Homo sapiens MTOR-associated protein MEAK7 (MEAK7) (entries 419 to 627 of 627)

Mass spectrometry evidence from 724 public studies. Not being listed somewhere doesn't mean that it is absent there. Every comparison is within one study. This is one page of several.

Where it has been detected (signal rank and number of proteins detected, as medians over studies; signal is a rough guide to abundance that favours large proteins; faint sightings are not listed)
pancreatic islets	no. 4500 of 6900 (1 study)
tumor	no. 4300 of 6200 (1 study)
left ventricle	no. 4400 of 6700 (2 studies, 4000 to 4900)
medulloblastoma tumor	no. 5000 of 8300 (1 study)
HCT116 cells	no. 5000 of 8300 (7 studies, 4000 to 5800)
pancreatic neuroendocrine neoplasm	no. 4600 of 7000 (1 study)
T-REx-293 cells	no. 5200 of 8900 (1 study)
SW1463 cells	no. 5100 of 8600 (1 study)
Flp-In T-REx 293 cells	no. 5100 of 8300 (1 study)
VCaP cells	no. 4700 of 7100 (1 study)
HAP1 cells	no. 5300 of 8600 (3 studies, 5200 to 5900)
Huh7 cells (Homo sapiens with MERS coronavirus)	no. 4800 of 6900 (1 study)
Jurkat cells	no. 5100 of 7600 (2 studies)
MEL202 R625G-DEG cells	no. 5200 of 7900 (1 study)
D283 Med cells	no. 5700 of 9600 (1 study)
NCI-H929 cells	no. 5400 of 8500 (1 study)
JJN-3 cells	no. 5400 of 8400 (1 study)
OPM-2 cells	no. 5300 of 8100 (1 study)
PSN1 cells	no. 5600 of 8900 (1 study)
HEK293 Flp-In cells	no. 5500 of 8400 (1 study)
Flp-In 293 cells	no. 5400 of 7700 (1 study)
mobilized peripheral blood CD34+ cells	no. 5600 of 8300 (1 study)
lymphoma cell lines	no. 6200 of 9100 (1 study)
Mast97 cells	no. 6100 of 8700 (1 study)
Merkel cell carcinoma xenograft tumor (Homo sapiens with Mus musculus)	no. 6800 of 11000 (1 study)

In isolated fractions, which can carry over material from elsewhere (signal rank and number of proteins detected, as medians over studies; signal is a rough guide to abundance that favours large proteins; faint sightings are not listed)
iPSC-derived motor neurons, synaptosomes	no. 420 of 3300 (1 study)
trophectoderm stem cells, extracellular vesicles	no. 370 of 2300 (1 study)
HEK293T cells, extracellular vesicles	no. 570 of 4200 (1 study)
MDA-MB-231 cells, extracellular vesicles	no. 410 of 2100 (2 studies, 350 to 480)
MCF10A cells, extracellular vesicles	no. 420 of 2100 (1 study)
cardiac progenitor cells, extracellular vesicles	no. 340 of 1300 (1 study)
P493-6 cells, membranes	no. 610 of 2700 (1 study)
virions (Human betaherpesvirus 5 with Homo sapiens)	no. 610 of 2800 (1 study)
IMR-90 cells, insoluble fraction	no. 1000 of 7300 (1 study)
NB-EBC1 cells, plasma membrane	no. 920 of 5000 (1 study)
DOK cells, migrasomes	no. 630 of 2300 (1 study)
NGP cells, plasma membrane	no. 980 of 5500 (1 study)
LAPC-4 cells, extracellular vesicles	no. 1000 of 5600 (1 study)
seminal plasma, extracellular vesicles	no. 660 of 2200 (1 study)
iPSC-derived astrocytes, extracellular vesicles	no. 880 of 3600 (1 study)
U2OS cells, mitochondria-enriched membranes	no. 920 of 3900 (1 study)
iPSC-derived astrocytes, extracellular vesicles (Homo sapiens with JC polyomavirus)	no. 1000 of 3600 (1 study)
fibroblasts, cytosol	no. 1400 of 6100 (1 study)
ASC52telo cells, extracellular vesicles	no. 1100 of 3700 (1 study)
A549 cells, late endosomes (Homo sapiens with Influenza A virus)	no. 1500 of 7200 (1 study)
neuroblastoma xenograft, plasma membrane	no. 1200 of 4400 (1 study)
retinal pigment epithelium, mitochondria-enriched fraction	no. 1200 of 4100 (1 study)
fibroblasts, cytosol (Homo sapiens with Murine respirovirus)	no. 1500 of 5900 (1 study)
SH-SY5Y cells, plasma membrane	no. 1300 of 4600 (1 study)
SK-N-BE(2)-C cells, plasma membrane	no. 1400 of 4900 (1 study)
A549 cells, early endosomes (Homo sapiens with Influenza A virus)	no. 2100 of 7400 (1 study)
IMR-90 cells, soluble fraction	no. 2000 of 7100 (1 study)

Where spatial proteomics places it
plasma membrane	U2OS cells, MRC-5 cells, fibroblasts, HEK293 cells, A549 cells
cytoplasm	MRC-5 cells, fibroblasts
cytosol	HFFF2 cells, SGBS adipocytes, SGBS preadipocytes

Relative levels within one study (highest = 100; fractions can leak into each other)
pleura cancer cell lines 100, upper aerodigestive tract cancer cell lines 52, kidney cancer cell lines 47, pancreas cancer cell lines 46, down to haematopoietic and lymphoid cancer cell lines 18
hCMEC/D3 cells plasma membrane 100, hCMEC/D3 cells crude membranes 70, HBMEC/ciB cells plasma membrane 53, HBMEC/ciB cells crude membranes 39
HCC1937 cells 100, HCC1954 cells 96, HCC70 cells 93, HCC1569 cells 55, down to HCC1187 cells 38
BT-20 cells 100, HCC38 cells 86, SUM149PT cells 86, HCC1143 cells 83, down to T47D cells 40
HCC1937 cells 100, HCC2157 cells 73, MDA-MB-468 cells 66, MDA-MB-231 cells 66, down to SUM185PE cells 39
hepatic stellate cells 100, liver sinusoidal endothelial cells 70, Kupffer cells 10
foreskin fibroblasts 100, embryoid bodies 30, induced pluripotent stem cells 28
foreskin fibroblasts 100, embryoid bodies 54, embryonic stem cells 41
foreskin fibroblasts 100, embryoid bodies 62, embryonic stem cells 50
RPMI-7951 cells 100, G-361 cells 74, SK-MEL-1 cells 71, A375 cells 50, down to SK-MEL-3 cells 39
COG-LL-355h cells 100, MN-60 cells 99, COG-LL-402h cells 94, COG-LL-356h cells 80, down to ALL-SIL cells 26
KYSE-270 cells 100, SU.86.86 cells 89, COR-L24 cells 35, TT cells 35
fractions of trophectoderm stem cells: extracellular vesicles 100, nanovesicles 17, whole 12
CAL-33 cells 100, HEK293T cells 16, SK-N-AS cells 11, Jurkat cells 4
RPE1 cells 100, U2OS cells 59, HEK293T cells 28, HCT116 cells 16
HLF cells 100, HLE cells 60, SNU-182 cells 55, HuH-6 cells 43, down to Hep3B cells 10
NCI-H2030 cells 100, BLM cells 96, A431 cells 63, NCI-H1975 cells 49, down to Jurkat cells 9
SW1990 cells 100, Panc 10.05 cells 90, AsPC-1 cells 39, HPAC cells 35, down to PANC-1 cells 8
A549 cells 100, GAMG cells 80, MCF7 cells 52, U2OS cells 36, down to Jurkat cells 8
HLF cells 100, HLE cells 61, SNU-182 cells 55, Huh-6 cells 44, down to Hep3B cells 10
NCI-H1975 cells culture medium 100, NCI-H1437 cells culture medium 67, NCI-H23 cells culture medium 30
ES-2 cells 100, JHOC-5 cells 63, SK-OV-3 cells 39, NIH:OVCAR-3 cells 32, down to CaOV3 cells 14
MDA-MB-231 cells 100, MCF10A cells 84, BT-549 cells 1
fractions of MDA-MB-231 cells: motile vesicles 100, small extracellular vesicles 99, large extracellular vesicles 70, blebbisomes 50

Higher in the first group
BRAF-inhibitor-resistant human A375R melanoma cells selected with PLX4032 vs human A375 melanoma cells | BRAF-inhibitor-resistant A375R vs parental A375, both DMSO-treated | 2x (n=4)
primary B cells isolated from human peripheral blood and cultured | EBV infection (7 days) vs uninfected | 1.4x (n=3)
primary B cells isolated from human peripheral blood and cultured | EBV infection (14 days) vs uninfected | 1.7x (n=3)
primary B cells isolated from human peripheral blood and cultured | EBV infection (28 days) vs uninfected | 1.7x (n=3)
surgically resected breast tissue from patients with triple-negative breast cancer | triple-negative breast tumor vs matched adjacent non-tumor tissue | 1.8x (n=9)
human Calu-3 cells | SARS-CoV-2 infection (24 h) vs mock | 1.5x (n=3)
engineered cardiac microtissues from human embryonic stem cell-derived cardiomyocytes and fibroblasts | hESC-macrophage engraftment vs no macrophages, day 3 | 1.5x (n=7)
human cerebral organoids derived from stem cells | day 43 vs day 0 of differentiation | 2.1x (n=4)
human cerebral organoids derived from stem cells | day 70 vs day 0 of differentiation | 2.5x (n=4)
human cerebral organoids derived from stem cells | day 120 vs day 0 of differentiation | 1.9x (n=4)
human neural stem cells differentiated in culture for 14 days vs human neural stem cells in culture | 14 days of differentiation (PBS) vs undifferentiated | 1.9x (n=3)
embryoid bodies differentiated from human H9 embryonic stem cells vs human H9 embryonic stem cells | embryoid body differentiation vs undifferentiated stem cells | 1.3x (n=3)
FACS-sorted erythroid cells from in vitro differentiation of human CD34+ hematopoietic stem and progenitor cells | late basophilic stage vs proerythroblast/early basophilic stage | 3.7x (n=4)
microdissected parenchymal regions of pancreas from pancreatic ductal adenocarcinoma patients | neoplastic parenchyma vs histologically healthy acinar parenchyma | 2.9x (n=9)
human HEK293 Flp-In T-REx cells | ATP5MG-tFT expression vs no fusion protein | quantified only in ATP5MG-tFT (n=4)
human HEK293T cells | chronic heat stress 39 °C for 4 days vs 37 °C, Hsp90α knockout | 1.7x (n=3)
extracellular vesicles from human HEK-293T cells | TSPAN2 overexpression vs CD63 overexpression | 1.9x (n=3)
human HT29 colorectal cancer cells | PHD2 and GSTP1 double knockout vs control | 1.7x (n=3)
NP-40-insoluble fraction of human IMR90 lung fibroblasts | replicative senescent vs proliferative, both ATP-supplemented | 1.5x (n=4)
induced hepatocytes differentiated from human iPSCs in culture vs human induced pluripotent stem cells | induced hepatocytes vs iPSCs, both control | 2.4x (n=5)
human hiPSC-derived Ngn2-induced neurons vs human hiPSCs | Ngn2-induced neurons (18 days) vs hiPSCs | 4.1x (n=2)
H9 human embryonic stem cells differentiating into induced neurons by NGN2 induction | day 4 vs day 0 of neuronal differentiation | 1.5x (n=2)
H9 human embryonic stem cells differentiating into induced neurons by NGN2 induction | day 6 vs day 0 of neuronal differentiation | 1.6x (n=2)
H9 human embryonic stem cells differentiating into induced neurons by NGN2 induction | day 8 vs day 0 of neuronal differentiation | 2x (n=2)
H9 human embryonic stem cells differentiating into induced neurons by NGN2 induction | day 10 vs day 0 of neuronal differentiation | 2.1x (n=2)
H9 human embryonic stem cells differentiating into induced neurons by NGN2 induction | day 12 vs day 0 of neuronal differentiation | 2.2x (n=2)
human iPSC-derived NGN2-induced glial-free excitatory neurons (igNeurons) differentiated from iPSCs | 9 days of differentiation vs undifferentiated iPSCs | 3.1x (n=3)
human iPSC-derived NGN2-induced glial-free excitatory neurons (igNeurons) differentiated from iPSCs | day 40 neurons vs undifferentiated iPSCs | 4.7x (n=3)
human iPSC-derived cells carrying doxycycline-inducible NGN2, cultured feeder-free | day 7 of neuronal induction vs undifferentiated iPSCs | 2.2x (n=3)
human iPSC-derived cells carrying doxycycline-inducible NGN2, cultured feeder-free | day 14 of neuronal induction vs undifferentiated iPSCs | 2.8x (n=3)
laser-microdissected inner epidermis (excluding stratum corneum) of human skin biopsies | lesional vs non-lesional skin of psoriasis patients | 1.5x (n=8)
human iPSC-derived endothelial cells vs human induced pluripotent stem cells | iPSC-derived endothelial cells (day 21) vs undifferentiated iPSCs | 2.5x (n=3)
human induced pluripotent stem cells differentiated into keratinocytes in culture | day 17 of differentiation vs day 0 | 3x (n=5)
human KOLF2.1J iPSCs differentiated into neurons in culture | day 7 of neuronal differentiation vs undifferentiated iPSCs | 1.9x (n=5)
human KOLF2.1J iPSCs differentiated into neurons in culture | day 10 of neuronal differentiation vs undifferentiated iPSCs | 2.3x (n=5)
human KOLF2.1J iPSCs differentiated into neurons in culture | day 14 of neuronal differentiation vs undifferentiated iPSCs | 2.4x (n=5)
human KOLF2.1J iPSCs differentiated into neurons in culture | day 21 of neuronal differentiation vs undifferentiated iPSCs | 3x (n=5)
human KOLF2.1J iPSCs differentiated into neurons in culture | day 28 of neuronal differentiation vs undifferentiated iPSCs | 4.3x (n=5)
human NGN3-inducible iPSC-derived neurons (NGN3m line) differentiated in culture | day 5 vs day 0 of doxycycline-induced NGN3 differentiation | 3x (n=3)
human NGN3-inducible iPSC-derived neurons (NGN3m line) differentiated in culture | day 5 vs day 3 of doxycycline-induced NGN3 differentiation | 2x (n=3)
human Ff-I01 iPSCs differentiated into hepatocyte-like cells in 2D culture | day 17 of differentiation vs day 0 iPSCs | 1.7x (n=2)
human K029A melanoma cells | chronic BRAF-inhibitor resistant vs parental, both DMSO-treated | 3.3x (n=3)
lysosomes isolated by Lyso-IP from human K562 CRISPRi cells (total lysosomal extract) | MYLIP knockdown vs non-targeting control | 1.3x (n=3)
human LNCaP cells grown in charcoal-stripped serum medium | 10 nM R1881 vs ethanol vehicle | 1.8x (n=3)
human LUHMES cells differentiated towards neurons in culture | day 15 of differentiation vs day 0, wild type | 6.5x (n=3)
human MCF-7 breast cancer cells FACS-sorted from 3D spheroids | co-culture with neural progenitor cells vs spheroids alone | 1.5x (n=4)
human MCF7 breast cancer cells | STARD7 shRNA knockdown vs control shRNA | 1.7x (n=3)
human MDA-MB-231 breast cancer cells | palbociclib (7 days) vs DMSO, in serum-containing medium | 2x (n=2)
human MDA-MB-231 breast cancer cells | palbociclib (7 days) vs DMSO, serum-free medium for the last 24 h | 1.8x (n=3)
extracellular vesicles secreted by human MOLM-14 acute myeloid leukemia cells | 100 nM crenolanib vs DMSO control | 1.3x (n=3)
extracellular vesicles secreted by human MOLM-14 acute myeloid leukemia cells | 10 nM crenolanib plus 50 nM HPI-1 vs DMSO control | 1.4x (n=3)
human RD-ES Ewing sarcoma cells with doxycycline-inducible EWSR1-FLI1 shRNA | doxycycline-induced EWSR1-FLI1 knockdown vs untreated | 2x (n=3)
human ReNcell neural stem cells differentiated into neurons | day 8 vs day 0 of neuronal induction, 2D culture | 1.3x (n=2)
human RPE1 cells arrested in G1 with palbociclib | palbociclib alone (enlarged) vs palbociclib plus Torin1 for 6 days | 1.3x (n=3)
human RPE1 cells arrested in G1 with palbociclib | enlarged cells vs contact-inhibited cells, both in palbociclib for 6 days | 1.7x (n=3)
in vitro differentiated human SGBS adipocytes | 10 µM TBBPA vs DMSO (8 days) | 1.9x (n=4)
human SH-SY5Y neuroblastoma cells | differentiation for 10 days vs undifferentiated, wild type | 1.9x (n=3)
formalin-fixed paraffin-embedded soft tissue sarcoma tumours from patients | leiomyosarcoma vs undifferentiated pleomorphic sarcoma | 1.9x (n=10)
human pluripotent stem cells differentiating into cerebral organoids | 8 days vs 0 min of differentiation | 1.3x (n=4)
human SUM159 breast cancer cells | MZ1-resistant vs parental | 1.5x (n=4)
human naive pluripotent stem cells differentiated in 2D culture toward trophectoderm | 2% DMSO vs N2B27 medium without DMSO | 1.7x
human U251 glioblastoma cells under continuous temozolomide treatment | temozolomide for 6 days vs untreated | 1.8x (n=5)
chromatin fraction of human U2OS cells | H2O2 (60 min) vs untreated | 1.8x (n=4)
human WPMY-1 prostate stromal cells | miR-141 overexpression vs scrambled control | 1.6x (n=3)

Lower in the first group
human 22Rv1 prostate cancer cells vs human RWPE-1 benign prostate epithelial cells | 22Rv1 prostate cancer cells vs benign RWPE-1 cells, both in MEM | 10x (n=3)
primary human brain astrocytes cultured from healthy cortical tissue | HIV-1 and SARS-CoV-2 co-infection vs mock | 1.4x (n=3)
primary B cells isolated from human peripheral blood and cultured | EBV infection (2 days) vs uninfected | 1.4x (n=3)
human BT-549 breast cancer cells vs human MCF-10A breast epithelial cells | BT-549 triple-negative breast cancer cells vs non-tumorigenic MCF-10A cells | 25x (n=9)
adipocytes differentiated in culture from stromal vascular fraction cells of human subcutaneous adipose tissue | rosiglitazone vs solvent control | 1.8x (n=7)
esophageal biopsies from humans | Barrett's esophagus vs normal esophagus | 1.8x (n=5)
human HEK293T cells | MLN4924 vs DMSO in cysteine-free medium | 1.6x (n=4)
human HFFF-TERT fibroblasts, cell-surface glycoprotein enrichment | vaccinia virus infection (18 h) vs mock | 1.7x (n=2)
human induced pluripotent stem cells 201B7 vs human dermal fibroblasts HDF1388 in culture | iPSC 201B7 vs parental dermal fibroblasts | 4.6x (n=3)
small extracellular vesicles from the supernatant of human iPSC-derived astrocytes | JC polyomavirus infection (day 21) vs mock infection | 1.9x (n=4)
human Ff-I01 iPSCs differentiated into hepatocyte-like cells in 2D culture | day 7 of differentiation vs day 0 iPSCs | 1.4x (n=3)
human K562 chronic myeloid leukemia cells and their imatinib-resistant derivative ImR | imatinib-resistant ImR vs parental K562, both drug-free | 1.7x (n=4)
immortalized human KM155C25 skeletal muscle satellite cells | differentiation day 2 (48 h) vs proliferating myoblasts (day -1) | 1.4x (n=3)
immortalized human KM155C25 skeletal muscle satellite cells | differentiation day 3 (72 h) vs proliferating myoblasts (day -1) | 1.4x (n=3)
immortalized human KM155C25 skeletal muscle satellite cells | differentiation day 4 (96 h) vs proliferating myoblasts (day -1) | 1.4x (n=3)
human LNCaP prostate cancer cells vs human RWPE-1 benign prostate epithelial cells | LNCaP prostate cancer cells vs benign RWPE-1 cells, both in MEM | 9.8x (n=3)
human MCF7 breast cancer cells | long-term estrogen-deprived (LTED) vs parental, both serum-starved and unstimulated | 1.9x (n=3)
human MCF7 breast cancer cells | tamoxifen-resistant (TAMR) vs parental, both serum-starved and unstimulated | 2x (n=3)
human MCF7 breast cancer cells | long-term estrogen-deprived (LTED) cells in their own estrogen-free medium vs parental cells in normal medium | 1.7x (n=3)
human MCF7 breast cancer cells | tamoxifen-resistant (TAMR) cells with 4-hydroxytamoxifen vs parental cells in normal medium | 1.8x (n=3)
human MCF7 breast cancer cells | long-term estrogen deprivation vs parental regular medium | 1.8x (n=3)
primary human myotubes differentiated in culture from skeletal muscle myoblasts in serum-free medium | day 10 vs day 1 of differentiation, without IGF1 | 1.5x (n=4)
human OE33 oesophageal adenocarcinoma cells | radioresistant OE33R vs parental radiosensitive OE33P | 2x (n=4)
membrane proteins enriched by Triton X-114 phase separation from human P493-6 cells | 100 nM IMP1088 for 18 h vs DMSO | 1.9x (n=4)
human PC3 prostate cancer cells vs human RWPE-1 benign prostate epithelial cells | PC3 prostate cancer cells vs benign RWPE-1 cells, both in MEM | 4.6x (n=3)
membrane protein fraction (Triton X-114 detergent phase) of human SHEP21N neuroblastoma cells | 50 nM IMP1088 for 18 h vs DMSO | 1.6x (n=3)
human SW620 colorectal adenocarcinoma cells vs human SW480 colorectal adenocarcinoma cells | SW620 vs SW480 cells | 1.4x (n=3)
PMA-differentiated human THP-1 macrophages | MVA infection with cytosine arabinoside (12 h) vs mock-infected (12 h) | 1.3x (n=2)

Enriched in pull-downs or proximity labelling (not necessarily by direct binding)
anti-HA pull-downs from human A549 cells expressing HA-tagged viral proteins | HA-SARS-CoV-2 ORF3 pull-down vs control pull-down | 3.5x (n=4)
pull-downs with NeutrAvidin beads from lysates of human bone marrow stromal cells | sHA1 pull-down vs biotin alone | quantified only in sHA1 (n=5)
pull-downs with NeutrAvidin beads from lysates of human bone marrow stromal cells | ppsHA pull-down vs biotin alone | quantified only in ppsHA (n=5)
GFP-Trap pull-downs from human HEK293T cells transiently expressing split-Venus constructs | ARL6IP1-FAM134B heterodimer (V1-ARL6IP1/V2-FAM134B) pull-down vs Venus control | 2.2x (n=3)
streptavidin pull-downs of APEX2-biotinylated proteins from human HEK293T cells | late endosome/lysosome APEX2 (LAMTOR1) vs cytosolic APEX2 (NES) | 2.4x (n=3)
streptavidin pull-downs of APEX2-labelled proteins from human HEK293T cells expressing APEX2 fusion constructs | wild-type ZFP36L1-APEX2 pull-down vs GFP-APEX2 control | 2.4x (n=3)
anti-MFN2 immunoprecipitations from human MShef11 embryonic stem cells vs anti-IgG control immunoprecipitations from human MShef11 embryonic stem cells | MFN2 pull-down vs IgG control pull-down, in wild-type cells | 2.1x (n=3)
streptavidin pull-downs from a human pancreatic cell line (KP4, Suit-2 or h6c7) expressing BirA* constructs | BirA*-KRasG12V pull-down vs BirA* alone, cells on plastic dishes | quantified only in KRas plastic (n=3)

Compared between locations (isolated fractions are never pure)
Homo sapiens A549 cells | late vs early endosomes, infected without amphotericin B | 1.6x higher (n=3)
extracellular vesicles isolated by density gradient from postmortem brain tissue of individuals with Alzheimer's disease | density fraction 7 (mitochondria-enriched EVs) vs fraction 4 (endo-lysosomal-enriched EVs) | 2.4x lower (n=8)
extracellular vesicles isolated by density gradient from postmortem brain tissue of individuals with Alzheimer's disease | density fraction 8 vs fraction 1 | 8.7x lower (n=5)
Homo sapiens cardiac progenitor cells extracellular vesicles | P1 subpopulation vs unfractionated bulk sEVs | 2.5x higher (n=4)
small extracellular vesicles from human cardiac progenitor cell cultures, SEC-separated | P1 vs P2 subpopulation | 2.9x higher (n=4)
Homo sapiens CD4+ T cells | nucleus vs cytosol, resting cells | 3.7x lower (n=3)
Homo sapiens CD4+ T cells | membrane/organelle fraction vs cytosol, resting cells | 1.7x lower (n=3)
Homo sapiens | fibroblasts vs embryonic stem cells | 2.4x higher (n=3)
Homo sapiens | fibroblasts vs iPSCs | 3.5x higher (n=3)
Homo sapiens | foreskin fibroblasts vs H9 embryonic stem cells | 2.5x higher (n=3)
Homo sapiens | foreskin fibroblasts vs HS980 embryonic stem cells | 2x higher (n=3)
Homo sapiens foreskin fibroblasts | nuclear vs cytoplasmic fraction, mock-infected | 1.6x higher (n=3)
Homo sapiens plasma membrane | HBMEC/ciB vs hCMEC/D3 plasma membrane | 1.9x lower (n=3)
Homo sapiens HEK293F cells | nuclear fraction vs cytoplasmic fraction | 2.8x lower (n=4)
Homo sapiens | hepatic stellate cells vs hepatocytes | quantified only in Stellate cells (n=3)
Homo sapiens | HLE cells vs PH5CH hepatocytes | 1.5x higher (n=3)
extracellular vesicles from conditioned medium of human Jurkat cells | 30,000 g pellet vs 10,000 g pellet | 1.9x higher (n=3)
extracellular vesicles from conditioned medium of human Jurkat cells | 100,000 g pellet vs 10,000 g pellet | 2.3x higher (n=3)
Homo sapiens | KURAMOCHI vs CAOV3 cells | 2x higher (n=6)
Homo sapiens | SCC-25 cells vs HSC-6 cells | 2.5x higher (n=3)
human SW480 colorectal cancer cells | small extracellular vesicles vs cell lysate | quantified only in SW480 sEV (n=3)
human SW480 colorectal cancer cells | large extracellular vesicles vs cell lysate | quantified only in SW480 lEV (n=3)
Homo sapiens trophectoderm stem cells | extracellular vesicles vs whole cell lysate | 8.2x higher (n=6)

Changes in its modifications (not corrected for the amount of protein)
S11 phosphorylation (Q6P9B6): human OVCAR5 ovarian cancer cells | cisplatin for 24 h vs untreated, V5-CT45 cells | quantified only in CT45 untreated (n=4)
S425 phosphorylation (Q6P9B6): human cardiac myocytes (HCM) in culture | 10% serum (10 min) vs untreated | 14x lower (n=4)
S425 phosphorylation (Q6P9B6): human OVCAR5 ovarian cancer cells | cisplatin for 24 h vs untreated, V5-CT45 cells | 2.9x lower (n=4)
S440 phosphorylation (Q6P9B6): human cardiac myocytes (HCM) in culture | 10% serum (10 min) vs untreated | 2.1x lower (n=4)
S440 phosphorylation (Q6P9B6): human ML-1 cells | 10% serum (10 min) vs untreated | 3.9x lower (n=4)
S440 and/or S443 phosphorylation (Q6P9B6): human OVCAR5 ovarian cancer cells | cisplatin for 24 h vs untreated, V5 control cells | 2.4x higher (n=4)
S446 phosphorylation (Q6P9B6): human 59M ovarian cancer cells | CT45 siRNA vs control siRNA, untreated | 3.1x higher (n=4)